Caenorhabditis elegans asp-12 (Peptidase A1 domain-containing protein)

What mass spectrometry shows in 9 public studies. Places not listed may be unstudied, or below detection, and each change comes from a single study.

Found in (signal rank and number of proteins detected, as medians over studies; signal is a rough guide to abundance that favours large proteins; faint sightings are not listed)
- whole body  rank 1900 of 5100 (2 studies, 520 to 3200)
- intestine  rank 1200 of 2100 (1 study)
- whole animal  rank 2100 of 4700 (2 studies, 1300 to 2900)
- young adult  rank 2500 of 4900 (1 study)

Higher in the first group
- UV-B (60 mJ/cm2, 6 h) vs mock treatment [whole L1 larvae of Caenorhabditis elegans (wild type N2)]: 2.6-fold (n=5)
- UV-B (60 mJ/cm2, 6 h) vs mock treatment [whole L1 larvae of Caenorhabditis elegans lin-52(n771) mutants]: 2.3-fold (n=5)
- urolithin A vs untreated [whole wild-type Caenorhabditis elegans nematodes]: 2-fold (n=3)
- Pseudomonas aeruginosa PA14 infection vs E. coli OP50 in wild-type worms [whole adult Caenorhabditis elegans wild-type N2 worms]: 6-fold (n=5)
- cisplatin (300 ug/ml, 6 h) vs untreated, in sek-1 mutants [1-day-old adult Caenorhabditis elegans sek-1 mutant worms]: 1.4-fold (n=4)

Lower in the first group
- glo-1(zu391) mutant vs wild type [intestine dissected from single adult Caenorhabditis elegans]: quantified only in wild type (n=6)
- adult day 12 vs adult day 2, both control RNAi [whole adult Caenorhabditis elegans worms fed E. coli HT115]: 4.6-fold (n=5)

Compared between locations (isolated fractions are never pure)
- gonad vs intestine, single-worm tissue [Caenorhabditis elegans]: quantified only in intestine, 1 worm (n=6)